Title: RIKEN cDNA 2010106E10 gene (2010106E10Rik) in Mus musculus

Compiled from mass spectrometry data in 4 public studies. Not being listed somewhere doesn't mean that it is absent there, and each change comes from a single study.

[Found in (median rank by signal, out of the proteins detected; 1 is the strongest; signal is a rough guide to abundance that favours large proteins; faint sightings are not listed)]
- intestine: rank 1700 of 7800 (2 studies, 1400 to 1900)
- small intestine epithelium: rank 1600 of 4900 (1 study)
- ileum: rank 4100 of 6100 (1 study)